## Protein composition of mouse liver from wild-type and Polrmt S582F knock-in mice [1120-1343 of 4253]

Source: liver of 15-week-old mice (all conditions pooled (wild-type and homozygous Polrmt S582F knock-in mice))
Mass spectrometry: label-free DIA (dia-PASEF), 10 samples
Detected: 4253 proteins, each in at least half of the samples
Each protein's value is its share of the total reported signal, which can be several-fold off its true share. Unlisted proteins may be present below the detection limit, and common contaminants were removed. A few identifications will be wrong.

1120. Bola2, BolA-like protein 2  120 ppm
1121. Twf1, Twinfilin-1  120 ppm
1122. Usp14, Ubiquitin carboxyl-terminal hydrolase 14  120 ppm
1123. Nap1l4, Nucleosome assembly protein 1-like 4  120 ppm
1124. B1ARW8, Uncharacterized protein C1orf122 homolog  120 ppm, detected in 8 of 10
1125. Ppm1b, Protein phosphatase 1B  120 ppm
1126. Tpm3, Tropomyosin alpha-3 chain  120 ppm
1127. Clpx, ATP-dependent clpX-like chaperone, mitochondrial  120 ppm
1128. Cenpv, Centromere protein V  120 ppm
1129. Txnrd2, Thioredoxin reductase 2, mitochondrial  120 ppm
1130. Gstt2, Glutathione S-transferase theta-2  120 ppm
1131. Dhtkd1, 2-oxoadipate dehydrogenase complex component E1  120 ppm
1132. Gmfb, Glia maturation factor beta  120 ppm
1133. S100a6, Protein S100-A6  120 ppm
1134. Fabp4, Fatty acid-binding protein, adipocyte  120 ppm
1135. Ugt3a2, UDP-glucuronosyltransferase 3A2  120 ppm
1136. Acaca, Acetyl-CoA carboxylase 1  120 ppm
1137. Mapk14, Mitogen-activated protein kinase 14  120 ppm
1138. Itih1, Inter-alpha-trypsin inhibitor heavy chain H1  120 ppm
1139. Tpp2, Tripeptidyl-peptidase 2  120 ppm
1140. Nr1d1, Nuclear receptor subfamily 1 group D member 1  120 ppm
1141. Snrpd2, Small nuclear ribonucleoprotein Sm D2  120 ppm
1142. Pdlim5, PDZ and LIM domain protein 5  120 ppm
1143. Eif1a, Eukaryotic translation initiation factor 1A  120 ppm
1144. Cers2, Ceramide synthase 2  110 ppm
1145. Arfgap2, ADP-ribosylation factor GTPase-activating protein 2  110 ppm
1146. Prep, Prolyl endopeptidase  110 ppm
1147. Samhd1, Deoxynucleoside triphosphate triphosphohydrolase SAMHD1  110 ppm
1148. Gars1, Glycine--tRNA ligase  110 ppm
1149. Gnpnat1, Glucosamine 6-phosphate N-acetyltransferase  110 ppm
1150. Banf1, Barrier-to-autointegration factor  110 ppm
1151. Gstm7, Glutathione S-transferase Mu 7  110 ppm
1152. Dnm1l, Dynamin-1-like protein  110 ppm
1153. Nat2, Arylamine N-acetyltransferase 2  110 ppm
1154. Sarnp, SAP domain-containing ribonucleoprotein  110 ppm
1155. Cp, Ceruloplasmin  110 ppm
1156. Bbox1, Gamma-butyrobetaine dioxygenase  110 ppm
1157. Ppid, Peptidyl-prolyl cis-trans isomerase D  110 ppm
1158. Trim28, Transcription intermediary factor 1-beta  110 ppm
1159. Lin7a, Protein lin-7 homolog A  110 ppm
1160. Trappc3, Trafficking protein particle complex subunit 3  110 ppm
1161. L2hgdh, L-2-hydroxyglutarate dehydrogenase, mitochondrial  110 ppm
1162. Glrx3, Glutaredoxin-3  110 ppm
1163. Calu, Calumenin  110 ppm
1164. Cyp4a12a, Cytochrome P450 4A12A  110 ppm
1165. Septin9, Septin-9  110 ppm
1166. Rai14, Ankycorbin  110 ppm
1167. Srm, Spermidine synthase  110 ppm
1168. Bag3, BAG family molecular chaperone regulator 3  110 ppm
1169. Ndufs7, NADH dehydrogenase [ubiquinone] iron-sulfur protein 7, mitochondrial  110 ppm
1170. Cfb, Complement factor B  110 ppm
1171. Hars1, Histidine--tRNA ligase, cytoplasmic  110 ppm
1172. Coq6, Ubiquinone biosynthesis monooxygenase COQ6, mitochondrial  110 ppm
1173. Kars1, Lysine--tRNA ligase  110 ppm
1174. Casp3, Caspase-3  110 ppm
1175. Erh, Enhancer of rudimentary homolog  110 ppm
1176. Ap1b1, AP-1 complex subunit beta-1  110 ppm
1177. Upf1, Regulator of nonsense transcripts 1  110 ppm
1178. Nudt12, NAD-capped RNA hydrolase NUDT12  110 ppm
1179. Mbl1, Mannose-binding protein A  110 ppm
1180. Tomm70, Mitochondrial import receptor subunit TOM70  110 ppm
1181. Snx1, Sorting nexin-1  110 ppm
1182. Septin2, Septin-2  110 ppm
1183. Pf4, Platelet factor 4  110 ppm
1184. Fkbp3, Peptidyl-prolyl cis-trans isomerase FKBP3  110 ppm
1185. Dazap1, DAZ-associated protein 1  110 ppm
1186. Urod, Uroporphyrinogen decarboxylase  110 ppm
1187. Dhx9, ATP-dependent RNA helicase A  110 ppm
1188. Cyp2c50, Cytochrome P450 2C50  110 ppm
1189. Tsn, Translin  110 ppm
1190. Sdf2l1, Stromal cell-derived factor 2-like protein 1  110 ppm
1191. Ptpn11, Tyrosine-protein phosphatase non-receptor type 11  110 ppm
1192. Dpysl2, Dihydropyrimidinase-related protein 2  110 ppm
1193. Aldh3a2, Aldehyde dehydrogenase family 3 member A2  110 ppm
1194. Timm9, Mitochondrial import inner membrane translocase subunit Tim9  110 ppm
1195. Lsm8, U6 snRNA-associated Sm-like protein LSm8  110 ppm
1196. Psmd8, 26S proteasome non-ATPase regulatory subunit 8  110 ppm
1197. Psmd14, 26S proteasome non-ATPase regulatory subunit 14  110 ppm
1198. Atad3a, ATPase family AAA domain-containing protein 3A  110 ppm
1199. Septin7, Septin-7  110 ppm
1200. Slc22a27, Solute carrier family 22 member 27  110 ppm
1201. Abcf1, ATP-binding cassette sub-family F member 1  110 ppm
1202. Tra2b, Transformer-2 protein homolog beta  110 ppm
1203. Atg7, Ubiquitin-like modifier-activating enzyme ATG7  110 ppm
1204. Nmt1, Glycylpeptide N-tetradecanoyltransferase 1  110 ppm
1205. Cyp2a5, Cytochrome P450 2A5  110 ppm
1206. Ngly1, Peptide-N(4)-(N-acetyl-beta-glucosaminyl)asparagine amidase  110 ppm
1207. Eif4a2, Eukaryotic initiation factor 4A-II  110 ppm
1208. Akr1b1, Aldo-keto reductase family 1 member B1  110 ppm
1209. Stbd1, Starch-binding domain-containing protein 1  110 ppm
1210. Psmd3, 26S proteasome non-ATPase regulatory subunit 3  110 ppm
1211. Pacsin2, Protein kinase C and casein kinase substrate in neurons protein 2  110 ppm
1212. Pmpca, Mitochondrial-processing peptidase subunit alpha  110 ppm
1213. Hsph1, Heat shock protein 105 kDa  110 ppm
1214. Clpp, ATP-dependent Clp protease proteolytic subunit, mitochondrial  110 ppm
1215. Eif3f, Eukaryotic translation initiation factor 3 subunit F  100 ppm
1216. Gdi1, Rab GDP dissociation inhibitor alpha  100 ppm
1217. Eloc, Elongin-C  100 ppm
1218. Atp11c, Phospholipid-transporting ATPase 11C  100 ppm
1219. Strap, Serine-threonine kinase receptor-associated protein  100 ppm
1220. Rab5c, Ras-related protein Rab-5C  100 ppm
1221. Mcee, Methylmalonyl-CoA epimerase, mitochondrial  100 ppm
1222. Eif3e, Eukaryotic translation initiation factor 3 subunit E  100 ppm
1223. Cisd1, CDGSH iron-sulfur domain-containing protein 1  100 ppm
1224. Dpp7, Dipeptidyl peptidase 2  100 ppm
1225. Pdcd6ip, Programmed cell death 6-interacting protein  100 ppm
1226. Lhpp, Phospholysine phosphohistidine inorganic pyrophosphate phosphatase  100 ppm
1227. Ido2, Indoleamine 2,3-dioxygenase 2  100 ppm
1228. Crkl, Crk-like protein  100 ppm
1229. Saa1, Serum amyloid A-1 protein  100 ppm, detected in 6 of 10
1230. Snx3, Sorting nexin-3  100 ppm
1231. Mlec, Malectin  100 ppm
1232. Ndufb9, NADH dehydrogenase [ubiquinone] 1 beta subcomplex subunit 9  100 ppm
1233. Gfer, FAD-linked sulfhydryl oxidase ALR  100 ppm
1234. Vapb, Vesicle-associated membrane protein-associated protein B  100 ppm
1235. Atp6v0d1, V-type proton ATPase subunit d 1  100 ppm
1236. Iyd, Iodotyrosine deiodinase 1  100 ppm
1237. Gne, Bifunctional UDP-N-acetylglucosamine 2-epimerase/N-acetylmannosamine kinase  100 ppm
1238. Mtx1, Metaxin-1  100 ppm
1239. Dync1li2, Cytoplasmic dynein 1 light intermediate chain 2  100 ppm
1240. Vcpip1, Deubiquitinating protein VCPIP1  100 ppm
1241. Hnrnpa1, Heterogeneous nuclear ribonucleoprotein A1  100 ppm
1242. Nudcd2, NudC domain-containing protein 2  100 ppm
1243. Psmb10, Proteasome subunit beta type-10  100 ppm
1244. Hspa4l, Heat shock 70 kDa protein 4L  100 ppm
1245. Txlna, Alpha-taxilin  100 ppm
1246. Hspb8, Heat shock protein beta-8  100 ppm
1247. Bpgm, Bisphosphoglycerate mutase  100 ppm
1248. Mat2b, Methionine adenosyltransferase 2 subunit beta  100 ppm
1249. Col18a1, Collagen alpha-1(XVIII) chain  100 ppm
1250. Abhd11, sn-1-specific diacylglycerol lipase ABHD11  100 ppm
1251. Cnbp, CCHC-type zinc finger nucleic acid binding protein  100 ppm
1252. Uggt1, UDP-glucose:glycoprotein glucosyltransferase 1  100 ppm
1253. Tnnc1, Troponin C, slow skeletal and cardiac muscles  99 ppm
1254. Scrn3, Secernin-3  99 ppm
1255. Cd81, CD81 antigen  99 ppm
1256. Upb1, Beta-ureidopropionase  99 ppm
1257. Pafah1b1, Platelet-activating factor acetylhydrolase IB subunit beta  99 ppm
1258. Fbl, rRNA 2'-O-methyltransferase fibrillarin  99 ppm
1259. Cmas, N-acylneuraminate cytidylyltransferase  99 ppm
1260. Yars1, Tyrosine--tRNA ligase, cytoplasmic  98 ppm
1261. Pepd, Xaa-Pro dipeptidase  98 ppm
1262. Paics, Bifunctional phosphoribosylaminoimidazole carboxylase/phosphoribosylaminoimidazole succinocarboxamide synthetase  98 ppm
1263. Swap70, Switch-associated protein 70  98 ppm
1264. Abce1, ATP-binding cassette sub-family E member 1  98 ppm
1265. Carhsp1, Calcium-regulated heat stable protein 1  98 ppm
1266. Mrpl46, Large ribosomal subunit protein mL46  98 ppm
1267. Stom, Stomatin  98 ppm
1268. Pfdn2, Prefoldin subunit 2  97 ppm
1269. Vapa, Vesicle-associated membrane protein-associated protein A  97 ppm
1270. Gnb1, Guanine nucleotide-binding protein G(I)/G(S)/G(T) subunit beta-1  97 ppm
1271. Lmnb1, Lamin-B1  97 ppm
1272. Slc2a2, Solute carrier family 2, facilitated glucose transporter member 2  97 ppm
1273. Acp6, Lysophosphatidic acid phosphatase type 6  97 ppm
1274. Ggact, Gamma-glutamylaminecyclotransferase  97 ppm
1275. Csk, Tyrosine-protein kinase CSK  97 ppm
1276. Rbm47, RNA-binding protein 47  97 ppm
1277. Cyp2a4, Cytochrome P450 2A4  96 ppm
1278. Ufc1, Ubiquitin-fold modifier-conjugating enzyme 1  96 ppm
1279. Gart, Trifunctional purine biosynthetic protein adenosine-3  96 ppm
1280. Jup, Junction plakoglobin  96 ppm
1281. Apool, MICOS complex subunit Mic27  96 ppm
1282. Psmd1, 26S proteasome non-ATPase regulatory subunit 1  96 ppm
1283. Abcb11, Bile salt export pump  96 ppm
1284. Ndufa8, NADH dehydrogenase [ubiquinone] 1 alpha subcomplex subunit 8  96 ppm
1285. Timm8b, Mitochondrial import inner membrane translocase subunit Tim8 B  96 ppm
1286. Man2b1, Lysosomal alpha-mannosidase  95 ppm
1287. Tmod3, Tropomodulin-3  95 ppm
1288. Mmab, Corrinoid adenosyltransferase MMAB  95 ppm
1289. Hprt1, Hypoxanthine-guanine phosphoribosyltransferase  95 ppm
1290. Pdcd6, Programmed cell death protein 6  95 ppm
1291. Capg, Macrophage-capping protein  95 ppm
1292. Prkar2a, cAMP-dependent protein kinase type II-alpha regulatory subunit  95 ppm
1293. Cutc, Copper homeostasis protein cutC homolog  95 ppm
1294. Pdhx, Pyruvate dehydrogenase protein X component, mitochondrial  95 ppm
1295. Iars1, Isoleucine--tRNA ligase, cytoplasmic  95 ppm
1296. Top1, DNA topoisomerase 1  95 ppm
1297. Mdp1, Magnesium-dependent phosphatase 1  94 ppm
1298. Ppcs, Phosphopantothenate--cysteine ligase  94 ppm
1299. Clec4f, C-type lectin domain family 4 member F  94 ppm
1300. Shtn1, Shootin-1  94 ppm
1301. Ctnnb1, Catenin beta-1  94 ppm
1302. Afmid, Kynurenine formamidase  94 ppm
1303. Tmed9, Transmembrane emp24 domain-containing protein 9  94 ppm
1304. Ighm, Immunoglobulin heavy constant mu  94 ppm
1305. Hnrnpul1, Heterogeneous nuclear ribonucleoprotein U-like protein 1  94 ppm
1306. Hmgn5, High mobility group nucleosome-binding domain-containing protein 5  94 ppm
1307. Stub1, E3 ubiquitin-protein ligase CHIP  94 ppm
1308. Fahd2a, Oxaloacetate tautomerase Fahd2a, mitochondrial  94 ppm
1309. Ide, Insulin-degrading enzyme  94 ppm
1310. Kgd4, Alpha-ketoglutarate dehydrogenase component 4  93 ppm
1311. Vps29, Vacuolar protein sorting-associated protein 29  93 ppm
1312. Eif2a, Eukaryotic translation initiation factor 2A  93 ppm
1313. Ptbp2, Polypyrimidine tract-binding protein 2  93 ppm
1314. Faah, Fatty-acid amide hydrolase 1  93 ppm
1315. Rab9a, Ras-related protein Rab-9A  93 ppm
1316. Naxd, ATP-dependent (S)-NAD(P)H-hydrate dehydratase  93 ppm
1317. Vdac3, Non-selective voltage-gated ion channel VDAC3  92 ppm
1318. Hspb1, Heat shock protein beta-1  92 ppm
1319. Plekhf1, Pleckstrin homology domain-containing family F member 1  92 ppm
1320. Nup85, Nuclear pore complex protein Nup85  92 ppm, detected in 8 of 10
1321. Fggy, FGGY carbohydrate kinase domain-containing protein  92 ppm
1322. Ndufb3, NADH dehydrogenase [ubiquinone] 1 beta subcomplex subunit 3  91 ppm
1323. Creld2, Protein disulfide isomerase Creld2  91 ppm
1324. Btf3l4, Transcription factor BTF3 homolog 4  91 ppm
1325. Nudt5, ADP-sugar pyrophosphatase  91 ppm
1326. Tbl2, Transducin beta-like protein 2  91 ppm
1327. Nubp2, Cytosolic Fe-S cluster assembly factor NUBP2  91 ppm
1328. Pdcd5, Programmed cell death protein 5  91 ppm
1329. Arl3, ADP-ribosylation factor-like protein 3  90 ppm
1330. Eif4b, Eukaryotic translation initiation factor 4B  90 ppm
1331. Arsb, Arylsulfatase B  90 ppm
1332. Dbnl, Drebrin-like protein  90 ppm
1333. Dpp4, Dipeptidyl peptidase 4  90 ppm
1334. Epb41, Protein 4.1  90 ppm
1335. Pctp, Phosphatidylcholine transfer protein  90 ppm
1336. Aimp1, Aminoacyl tRNA synthase complex-interacting multifunctional protein 1  90 ppm
1337. Hnrnpa0, Heterogeneous nuclear ribonucleoprotein A0  90 ppm
1338. Exoc1, Exocyst complex component 1  90 ppm
1339. Fuom, Fucose mutarotase  90 ppm
1340. Krt19, Keratin, type I cytoskeletal 19  90 ppm
1341. Arpc2, Actin-related protein 2/3 complex subunit 2  89 ppm
1342. Emc2, ER membrane protein complex subunit 2  89 ppm
1343. Sult1d1, Sulfotransferase 1 family member D1  89 ppm